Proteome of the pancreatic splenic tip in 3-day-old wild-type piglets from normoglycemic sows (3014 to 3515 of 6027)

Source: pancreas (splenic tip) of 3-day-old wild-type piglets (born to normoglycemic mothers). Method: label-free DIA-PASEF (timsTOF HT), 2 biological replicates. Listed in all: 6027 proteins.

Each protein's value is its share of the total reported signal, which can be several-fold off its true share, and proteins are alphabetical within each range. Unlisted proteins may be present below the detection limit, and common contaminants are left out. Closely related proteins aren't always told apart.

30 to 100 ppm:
Gene name	Description
A4GALT	Lactosylceramide 4-alpha-galactosyltransferase
ABHD16A	Phosphatidylserine lipase ABHD16A
ABHD6	Abhydrolase domain containing 6, acylglycerol lipase
ACOX1	Acyl-coenzyme A oxidase
ADO	2-aminoethanethiol (Cysteamine) dioxygenase
AGK	Acylglycerol kinase, mitochondrial
AK6	Adenylate kinase 6
AP1S2	AP complex subunit sigma
ARF6	ADP-ribosylation factor 6
ARFGEF2	ADP ribosylation factor guanine nucleotide exchange factor 2
ARHGDIB	Rho GDP dissociation inhibitor beta
ASCC1	Activating signal cointegrator 1 complex subunit 1
BAG3	BAG cochaperone 3
BAG5	BAG family molecular chaperone regulator 5
BCAP29	B-cell receptor-associated protein
BST1	ADP-ribosyl cyclase/cyclic ADP-ribose hydrolase
BTF3	Transcription factor BTF3
C7	Complement component C7
CAB39L	Calcium binding protein 39 like
CCDC115	Coiled-coil domain containing 115
CCDC86	Coiled-coil domain-containing protein 86
CCNT1	Cyclin T1
CDK5	Cell division protein kinase 5
CELF2	CUGBP Elav-like family member 2
CHMP4C	Charged multivesicular body protein 4C
CIAO2A	Cytosolic iron-sulfur assembly component 2A
CLDN10	Claudin
COMMD3	COMM domain-containing protein 3
CSK	Tyrosine-protein kinase
CSNK1A1	non-specific serine/threonine protein kinase
CSNK1D	Casein kinase I isoform delta
CSNK2A2	Casein kinase II subunit alpha
CYRIB	CYFIP related Rac1 interactor B
D2HGDH	D-2-hydroxyglutarate dehydrogenase, mitochondrial
DCTN6	Dynactin subunit 6
DDX27	RNA helicase
DHCR24	24-dehydrocholesterol reductase
DICER1	Endoribonuclease Dicer
DMTN	Dematin actin binding protein
DNAJC11	DnaJ heat shock protein family (Hsp40) member C11
EEF1AKMT1	EEF1A lysine methyltransferase 1
EEFSEC	Eukaryotic elongation factor, selenocysteine-tRNA specific
EGLN1	hypoxia-inducible factor-proline dioxygenase
EIF1B	Eukaryotic translation initiation factor 1b
EIF2AK2	Eukaryotic translation initiation factor 2 alpha kinase 2
ELP2	Elongator complex protein 2
EPB41L3	Erythrocyte membrane protein band 4.1 like 3
EXOC7	Exocyst complex component 7
FAM162A	Protein FAM162A
FAM20B	Glycosaminoglycan xylosylkinase
FAM234A	Family with sequence similarity 234 member A
FRG1	Protein FRG1
FTSJ1	Putative tRNA (cytidine(32)/guanosine(34)-2'-O)-methyltransferase
GALNT2	Polypeptide N-acetylgalactosaminyltransferase
GATAD2B	GATA zinc finger domain containing 2B
GFM2	Ribosome-releasing factor 2, mitochondrial
GNL3L	G protein nucleolar 3 like
GOLGA3	Golgin A3
GRN	Granulin precursor
GTF3C5	Ral transcription factor IIIC subunit 5
GTPBP4	Nucleolar GTP-binding protein 1
HBS1L	HBS1 like translational GTPase
HDDC3	Guanosine-3',5'-bis(diphosphate) 3'-pyrophosphohydrolase MESH1
HGH1	Protein HGH1 homolog
HOGA1	4-hydroxy-2-oxoglutarate aldolase, mitochondrial
HYKK	Hydroxylysine kinase
ISCA2	Iron-sulfur cluster assembly 2
ITGA1	Integrin subunit alpha 1
ITIH3	Inter-alpha-trypsin inhibitor heavy chain H3
IWS1	Interacts with SUPT6H, CTD assembly factor 1
KIF1B	Kinesin family member 1B
KLC4	Kinesin light chain
KYAT1	Kynurenine aminotransferase 1
LMCD1	LIM and cysteine-rich domains protein 1
LOC106507512	KASH5-like coiled-coil domain-containing protein
LTBP4	Latent transforming growth factor beta binding protein 4
MAD2L1	Mitotic arrest deficient 2 like 1
MED23	Mediator of RNA polymerase II transcription subunit 23
MEIS1	Homeobox protein Meis1
MIOS	GATOR complex protein MIOS isoform X1
MMS19	MMS19 nucleotide excision repair protein
MRPL4	Large ribosomal subunit protein uL4m
MRPL40	Large ribosomal subunit protein mL40
NECTIN2	Nectin cell adhesion molecule 2
NELFCD	Negative elongation factor D
NUP37	Nucleoporin 37
OBSL1	Obscurin like cytoskeletal adaptor 1
OXSR1	Serine/threonine-protein kinase OSR1
PAOX	Polyamine oxidase
PAPOLA	Poly(A) polymerase
PARP2	Poly(ADP-ribose) polymerase 2
PARVA	Parvin alpha
PBLD	Phenazine biosynthesis like protein domain containing
PDXP	Pyridoxal phosphatase
PELP1	Proline, glutamate and leucine rich protein 1
PICALM	Phosphatidylinositol binding clathrin assembly protein
PIGS	GPI transamidase component PIG-S
PIP4K2A	Phosphatidylinositol 5-phosphate 4-kinase type-2 alpha
PITPNC1	Phosphatidylinositol transfer protein cytoplasmic 1
PKP3	Plakophilin 3
POGZ	Pogo transposable element derived with ZNF domain
POLD2	DNA polymerase delta subunit 2
POP7	Ribonuclease P protein subunit p20
PPP4R3A	SMEK homolog 1
PPP6R3	Protein phosphatase 6 regulatory subunit 3
PRKAG1	5'-AMP-activated protein kinase subunit gamma-1
PRKCI	Protein kinase C
PRKD2	Serine/threonine-protein kinase
PSMG1	Proteasome assembly chaperone 1
PTPN11	Tyrosine-protein phosphatase non-receptor type
PTPN23	Protein tyrosine phosphatase non-receptor type 23
PWP2	PWP2 small subunit processome component
PXN	Paxillin
PYGM	Alpha-1,4 glucan phosphorylase
PYROXD2	Pyridine nucleotide-disulfide oxidoreductase domain-containing protein 2
RAB31	RAB31, member RAS onco family
RAB3GAP1	Rab3 GTPase-activating protein catalytic subunit
RETREG3	Reticulophagy regulator 3
RNF2	E3 ubiquitin-protein ligase RING2
SETD7	Histone-lysine N-methyltransferase SETD7
SIN3A	Paired amphipathic helix protein Sin3a
SLA-DRA1	MHC class II DR-alpha
SLC12A6	Solute carrier family 12 member 6
SLC25A21	Mitochondrial 2-oxodicarboxylate carrier
SLC37A4	Solute carrier family 37 member 4
SLC38A10	Solute carrier family 38 member 10
SMOC1	SPARC related modular calcium binding 1
SNRPC	U1 small nuclear ribonucleoprotein C
SORBS1	Sorbin and SH3 domain containing 1
SPATS2L	Spermatosis associated serine rich 2 like
ST3GAL6	Type 2 lactosamine alpha-2,3-sialyltransferase
SUGCT	Succinyl-CoA:glutarate-CoA transferase
SYVN1	RING-type E3 ubiquitin transferase
TAMM41	Phosphatidate cytidylyltransferase, mitochondrial
TARS3	threonine--tRNA ligase
TASOR	Transcription activation suppressor
TFCP2	Transcription factor CP2
TINAGL1	Tubulointerstitial nephritis antigen like 1
TOP2A	DNA topoisomerase 2-alpha
TPMT	Thiopurine S-methyltransferase
TRAM1	Translocating chain-associated membrane protein 1
TRAPPC5	Trafficking protein particle complex subunit 5
TUBGCP3	Gamma-tubulin complex component 3
U2SURP	U2 snRNP associated SURP domain containing
UBE2O	Ubiquitin conjugating enzyme E2 O
UBXN7	UBX domain protein 7
USP48	Ubiquitin carboxyl-terminal hydrolase 48
UTP18	U3 small nucleolar RNA-associated protein 18 homolog
VAMP7	Vesicle associated membrane protein 7
VPS33B	Vacuolar protein sorting-associated protein 33B
VPS45	Vacuolar protein sorting 45 homolog
VPS52	Vacuolar protein sorting-associated protein 52 homolog
WDR73	WD repeat domain 73
XRCC6	X-ray repair cross complementing 6
YTHDC1	YTH domain-containing family protein
ZC3HC1	Zinc finger C3HC-type containing 1

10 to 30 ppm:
Gene	Protein
A0A075B7H9	Ig-like domain-containing protein
A0A287AK40	Nucleobindin 2
A0A8W4FBW6	Trans-Golgi network integral membrane protein 2
AAK1	AP2 associated kinase 1
AAMP	Angio associated migratory cell protein
ABCB8	Mitochondrial potassium channel ATP-binding subunit
ACAD11	Acyl-CoA dehydrogenase family member 11
ACOT6	Acyl-CoA thioesterase 6
ACP6	acid phosphatase
ACSF3	Acyl-CoA synthetase family member 3
ACYP2	Acylphosphatase-2
ADISSP	Adipose-secreted signaling protein
ADNP	Activity dependent neuroprotector homeobox
AGPAT2	1-acyl-sn-glycerol-3-phosphate acyltransferase
AIDA	Axin interactor, dorsalization associated
AKAP13	A-kinase anchor protein 13
AKAP8L	A-kinase anchoring protein 8 like
ALKBH5	RNA demethylase ALKBH5
ANK2	Ankyrin 2
ANKLE2	Ankyrin repeat and LEM domain containing 2
APOC2	Apolipoprotein C-II
ARID1A	AT-rich interaction domain 1A
ARMC8	Armadillo repeat-containing protein 8
ASAH1	ceramidase
ASPSCR1	ASPSCR1 tether for SLC2A4, UBX domain containing
ATAD1	Outer mitochondrial transmembrane helix translocase
ATG7	Ubiquitin-like modifier-activating enzyme ATG7
ATP2B4	Calcium-transporting ATPase
ATP8B1	Phospholipid-transporting ATPase
B3GLCT	Beta 3-glucosyltransferase
BBX	BBX high mobility group box domain containing
BPGM	Phosphoglycerate mutase
BRD3	Bromodomain containing 3
BSDC1	BSD domain containing 1
C2CD5	C2 calcium dependent domain containing 5
C9	Complement component C9
CAAP1	Caspase activity and apoptosis inhibitor 1
CACNA2D1	Calcium voltage-gated channel auxiliary subunit alpha2delta 1
CAMK2B	calcium/calmodulin-dependent protein kinase
CARMIL1	Capping protein regulator and myosin 1 linker 1
CARS2	cysteine--tRNA ligase
CASTOR2	Cytosolic arginine sensor for mTORC1 subunit 2
CAVIN3	Caveolae associated protein 3
CCDC43	Coiled-coil domain-containing protein 43
CCDC50	Coiled-coil domain containing 50
CCDC93	Coiled-coil domain-containing protein 93
CCS	Copper chaperone for superoxide dismutase
CD14	Monocyte differentiation antigen CD14
CD163	Scavenger receptor cysteine-rich type 1 protein M130
CDC42EP5	CDC42 effector protein 5
CDCP1	CUB domain containing protein 1
CDH13	Cadherin 13
CDH17	Cadherin-17
CDH4	Cadherin-4
CDK9	Cyclin-dependent kinase 9
CELA1	Chymotrypsin-like elastase family member 1
CEP41	Centrosomal protein 41
CHMP4A	Charged multivesicular body protein 4A
CHN2	Chimerin 2
CLDN4	Claudin
CLGN	Calmegin
CMSS1	Cms1 ribosomal small subunit homolog
CNOT3	CCR4-NOT transcription complex subunit 3
COIL	Coilin
COPS7B	COP9 signalosome subunit 7B
CRPPA	D-ribitol-5-phosphate cytidylyltransferase
CTDP1	RNA polymerase II subunit A C-terminal domain phosphatase
CTIF	Cap binding complex dependent translation initiation factor
CTR9	CTR9 homolog, Paf1/RNA polymerase II complex component
CUX1	Homeobox protein cut-like
CWC15	Spliceosome-associated protein CWC15 homolog
CWF19L1	CWF19-like protein 1
CYP51A1	Lanosterol 14-alpha demethylase
DALRD3	DALR anticodon binding domain containing 3
DAP3	Small ribosomal subunit protein mS29
DBN1	Drebrin 1
DDX41	RNA helicase
DDX47	RNA helicase
DERPC	DERPC proline and glycine rich nuclear protein
DHCR7	7-dehydrocholesterol reductase
DHX29	ATP-dependent RNA helicase DHX29
DHX30	ATP-dependent RNA helicase DHX30
DIDO1	Death inducer-obliterator 1
DIRAS3	DIRAS family GTPase 3
DNAAF10	Dynein axonemal assembly factor 10
DNMT1	DNA (cytosine-5)-methyltransferase
DOCK7	Dedicator of cytokinesis 7
DPP7	Dipeptidyl peptidase 7
DRAP1	DR1 associated protein 1
DSC2	Desmocollin 2
DYNLT1	Dynein light chain Tctex-type 1
ECD	Ecdysoneless cell cycle regulator
EEF2K	Eukaryotic elongation factor 2 kinase
EFEMP1	EGF containing fibulin extracellular matrix protein 1
EFHD2	EF-hand domain family member D2
EIF2D	Eukaryotic translation initiation factor 2D
ELN	Elastin
ENDOD1	Endonuclease domain containing 1
EPS15L1	Epidermal growth factor receptor pathway substrate 15 like 1
EXOC3	Exocyst complex component 3
EXOG	Exo/endonuclease G
EXOSC2	Exosome component 2
FAHD1	Oxaloacetate decarboxylase, mitochondrial
FAM185A	Family with sequence similarity 185 member A
FAM50A	Family with sequence similarity 50 member A
FBN2	Fibrillin 2
FHIP2A	FHF complex subunit HOOK interacting protein 2A
FHL1	Four and a half LIM domains 1
FLNC	Filamin C
FTSJ3	pre-rRNA processing protein FTSJ3
FXR2	FMR1 autosomal homolog 2
FYCO1	FYVE and coiled-coil domain autophagy adaptor 1
GADD45GIP1	Large ribosomal subunit protein mL64
GDE1	Glycerophosphodiester phosphodiesterase 1
GIT1	GIT ArfGAP 1
GLB1	Beta-galactosidase
GLCE	heparosan-N-sulfate-glucuronate 5-epimerase
GLIPR2	GLI pathosis related 2
GLUL	Glutamine synthetase
GMEB2	Glucocorticoid modulatory element binding protein 2
GNA13	G protein subunit alpha 13
GNL1	Guanine nucleotide-binding protein-like 1
GNPDA2	Glucosamine-6-phosphate isomerase
GPALPP1	GPALPP motifs-containing protein 1
HABP2	Hyaluronan binding protein 2
HIRIP3	HIRA interacting protein 3
HPCAL1	Hippocalcin-like protein 1
HSF1	Heat shock transcription factor 1
HSPB8	Heat shock protein family B (small) member 8
I3LFU3	Uncharacterized protein
IBTK	Inhibitor of Bruton tyrosine kinase
IMPA2	Inositol-1-monophosphatase
INTS3	Integrator complex subunit 3
ITGAV	Integrin subunit alpha V
ITGB5	Integrin beta
KANK2	KN motif and ankyrin repeat domain-containing protein 2
KCNMA1	Calcium-activated potassium channel subunit alpha-1
KDM1A	Lysine-specific histone demethylase
KIAA0319L	KIAA0319 like
KIAA1217	KIAA1217
KIF11	Kinesin family member 11
KIF15	Kinesin family member 15
KIF22	Kinesin-like protein
KIF2A	Kinesin-like protein
KIF4A	Kinesin family member 4A
KNOP1	Lysine rich nucleolar protein 1
KNTC1	Kinetochore associated 1
LAMTOR3	Ragulator complex protein LAMTOR3
LANCL2	LanC like glutathione S-transferase 2
LCMT1	Leucine carboxyl methyltransferase 1
LDAH	Lipid droplet-associated hydrolase
LEMD2	LEM domain nuclear envelope protein 2
LGALS3	Galectin
LGMN	Legumain
LLGL2	LLGL scribble cell polarity complex component 2
LNPK	Endoplasmic reticulum junction formation protein lunapark
LOC100516390	AAA+ ATPase domain-containing protein
LOC102162880	Pre-mRNA-splicing factor ISY1 homolog
LSM14A	LSm14A
LYN	Tyrosine-protein kinase
MACF1	Microtubule actin crosslinking factor 1
MAN2A1	Alpha-mannosidase
MAP1B	Microtubule associated protein 1B
MAP1S	Microtubule associated protein 1S
MAPK9	Stress-activated protein kinase JNK
MAPRE2	Microtubule-associated protein RP/EB family member 2
MAPRE3	Microtubule-associated protein RP/EB family member 3
MBLAC2	Metallo-beta-lactamase domain containing 2
MDC1	Mediator of DNA damage checkpoint protein 1
MECOM	MDS1 and EVI1 complex locus
MEMO1	Protein MEMO1
MFAP5	Microfibril associated protein 5
MGAT5	alpha-1,6-mannosyl-glycoprotein 6-beta-N-acetylglucosaminyltransferase
MID1	E3 ubiquitin-protein ligase Midline-1
MIX23	Protein MIX23
MLH1	DNA mismatch repair protein Mlh1
MRE11	Double-strand break repair protein
MRPL1	Large ribosomal subunit protein uL1m
MRPL16	Large ribosomal subunit protein uL16m
MRPL17	Large ribosomal subunit protein bL17m
MRPL18	39S ribosomal protein L18, mitochondrial isoform 1
MRPL3	Large ribosomal subunit protein uL3m
MRPS7	Small ribosomal subunit protein uS7m
MRTFB	Myocardin related transcription factor B
MSRA	peptide-methionine (S)-S-oxide reductase
MTA1	Metastasis associated 1
MTHFS	5-formyltetrahydrofolate cyclo-ligase
MTMR2	Myotubularin-related protein 2
MYCBP2	RCR-type E3 ubiquitin transferase
MYO1E	Myosin IE
MYO6	Unconventional myosin-VI
MZT1	Mitotic spindle organizing protein 1
NAA20	N-alpha-acetyltransferase 20
NAA40	N-alpha-acetyltransferase 40
NAALADL2	N-acetylated alpha-linked acidic dipeptidase like 2
NBN	Nibrin
NCBP1	Nuclear cap binding protein subunit 1
NENF	Neudesin neurotrophic factor
NFKB1	Nuclear factor NF-kappa-B p105 subunit
NIP7	60S ribosome subunit biogenesis protein NIP7 homolog
NPC1	NPC intracellular cholesterol transporter 1
NR2C2AP	Nuclear receptor 2C2 associated protein
NUP43	Nucleoporin 43
NUP62	Nucleoporin 62
NUP85	Nuclear pore complex protein Nup85
OARD1	O-acetyl-ADP-ribose deacetylase 1
OAS2	2'-5' oligoadenylate synthase
OBSCN	Obscurin, cytoskeletal calmodulin and titin-interacting RhoGEF
OSBPL9	Oxysterol-binding protein
OTULIN	OTU deubiquitinase with linear linkage specificity
OXR1	Oxidation resistance protein 1
PAFAH2	Platelet-activating factor acetylhydrolase
PAIP1	Poly(A) binding protein interacting protein 1
PAK1	non-specific serine/threonine protein kinase
PAK4	non-specific serine/threonine protein kinase
PALS2	MAGUK p55 subfamily member 6 isoform X1
PBRM1	Polybromo 1
PBX2	PBX homeobox 2
PDCL	Phosducin like
PDE4D	Phosphodiesterase
PDE6D	Retinal rod rhodopsin-sensitive cGMP 3',5'-cyclic phosphodiesterase subunit delta
PDPR	Pyruvate dehydrogenase phosphatase regulatory subunit
PES1	Pescadillo homolog
PFDN4	Prefoldin subunit 4
PFDN6	Prefoldin subunit 6
PI4KA	1-phosphatidylinositol 4-kinase
PICK1	PRKCA-binding protein
PIGO	GPI ethanolamine phosphate transferase 3
PIN4	Peptidyl-prolyl cis-trans isomerase
PLCXD3	Phosphatidylinositol specific phospholipase C X domain containing 3
PLIN5	Perilipin 5
PLPP1	Phospholipid phosphatase 1
PLXNB2	Plexin B2
PNP	Purine nucleoside phosphorylase
POLR1B	DNA-directed RNA polymerase subunit beta
POLR1G	DNA-directed RNA polymerase I subunit RPA34 isoform 1
POLR2M	DNA-directed RNA polymerase II subunit GRINL1A
PON2	Paraoxonase
POU2F1	POU domain, class 2, transcription factor 1
PPIL3	Peptidyl-prolyl cis-trans isomerase
PPM1K	Protein phosphatase Mn(2+)-dependent 1K
PPP3CB	Serine/threonine-protein phosphatase
PROS1	Vitamin K-dependent protein S
PRRC2A	Proline rich coiled-coil 2A
PRUNE1	Prune exopolyphosphatase 1
PSMG4	Proteasome assembly chaperone 4
PTPN6	Tyrosine-protein phosphatase non-receptor type
PUM3	Pumilio RNA binding family member 3
RAB17	RAB17, member RAS onco family
RAB3A	Ras-related protein Rab-3A
RAB43	Ras-related protein Rab-10
RAD23A	UV excision repair protein RAD23
RALBP1	RalA binding protein 1
RALGAPA2	Ral GTPase activating protein catalytic subunit alpha 2
RAP1GAP2	RAP1 GTPase activating protein 2
RAVER2	Ribonucleoprotein, PTB binding 2
RBP1	Retinol binding protein 1
RCC1	Regulator of chromosome condensation
RINT1	RAD50 interactor 1
RIOX1	Bifunctional lysine-specific demethylase and histidyl-hydroxylase
ROR1	Receptor tyrosine kinase like orphan receptor 1
RPAP3	RNA polymerase II-associated protein 3
RPTOR	Regulatory associated protein of MTOR complex 1
RRM2	Ribonucleoside-diphosphate reductase subunit M2
RRS1	Ribosome biogenesis regulatory protein
RSRC2	Arginine/serine-rich coiled-coil protein 2
RUNDC1	RUN domain containing 1
RUSF1	RUS family member 1
SAAL1	Serum amyloid A like 1
SEC24B	Protein transport protein Sec24B isoform b
SERPING1	Serpin family G member 1
SF3A2	Splicing factor 3A subunit 2
SIL1	Nucleotide exchange factor SIL1
SIN3B	Paired amphipathic helix protein Sin3b isoform 1
SLC2A13	Solute carrier family 2 member 13
SLC45A2	Solute carrier family 45 member 2
SLC4A1	Anion exchange protein
SLC4A1AP	Solute carrier family 4 member 1 adaptor protein
SLMAP	Sarcolemma associated protein
SLTM	SAFB like transcription modulator
SMAP2	Small ArfGAP2
SMCHD1	Structural maintenance of chromosomes flexible hinge domain containing 1
SNAP23	Synaptosomal-associated protein
SNX27	Sorting nexin 27
SP3	Sp3 transcription factor
SPECC1L	Cytospin-A
SPRYD7	SPRY domain-containing protein 7
SRPK1	non-specific serine/threonine protein kinase
STX10	Syntaxin 10
STX12	Syntaxin 12
SUN1	Sad1 and UNC84 domain containing 1
SWAP70	Switching B cell complex subunit SWAP70
SYTL4	Synaptotagmin like 4
TAOK3	Serine/threonine-protein kinase TAO3
TAPT1	Transmembrane anterior posterior transformation 1
TARBP1	TAR (HIV-1) RNA binding protein 1
TARS2	threonine--tRNA ligase
TAX1BP3	Tax1 binding protein 3
TBC1D13	TBC1 domain family member 13
TBC1D22B	TBC1 domain family member 22B
TBC1D25	TBC1 domain family member 25
TBK1	TANK binding kinase 1
TC2N	Tandem C2 domains nuclear protein isoform 1
TERF2	Telomeric repeat-binding factor
TERF2IP	Telomeric repeat-binding factor 2-interacting protein 1
TEX264	Testis expressed 264, ER-phagy receptor
THOC7	THO complex subunit 7 homolog
TIMM10	Mitochondrial import inner membrane translocase subunit
TMED5	Transmembrane emp24 domain-containing protein 5
TMEM177	Transmembrane protein 177
TMEM199	Transmembrane protein 199
TMEM205	Transmembrane protein 205
TMEM30A	Cell cycle control protein
TMTC4	dolichyl-phosphate-mannose--protein mannosyltransferase
TOP3B	DNA topoisomerase
TRABD	TraB domain containing
TRIM25	Tripartite motif containing 25
TRIR	Telomerase RNA component interacting RNase
TRNT1	tRNA nucleotidyl transferase 1
TUBGCP2	Gamma-tubulin complex component
TWF2	Twinfilin actin binding protein 2
UBAP2	Ubiquitin associated protein 2
UBE2R2	Ubiquitin conjugating enzyme E2 R2
UBE4A	Ubiquitin conjugation factor E4
UBR1	E3 ubiquitin-protein ligase
UCKL1	Uridine-cytidine kinase
UGT8	2-hydroxyacylsphingosine 1-beta-galactosyltransferase
UPF2	UPF2 regulator of nonsense mediated mRNA decay
UPRT	Uracil phosphoribosyltransferase homolog
USP15	Ubiquitin carboxyl-terminal hydrolase
VPS11	Vacuolar protein sorting-associated protein 11 homolog
VPS13A	Vacuolar protein sorting 13 homolog A
VPS33A	Vacuolar protein sorting-associated protein 33A
WAPL	WAPL cohesin release factor
WDR36	WD repeat domain 36
WDR4	WD repeat domain 4
WDR44	WD repeat-containing protein 44
WDR45B	WD repeat domain phosphoinositide-interacting protein 3
XAB2	XPA binding protein 2
YARS2	Tyrosine--tRNA ligase
ZC3H18	Zinc finger CCCH domain-containing protein 18 isoform X1
ZFR	Zinc finger RNA-binding protein
ZNF326	DBIRD complex subunit ZNF326
ZNF787	Zinc finger protein 787
ZNRD2	Sjoegren syndrome/scleroderma autoantigen 1 isoform 1
ZPR1	ZPR1 zinc finger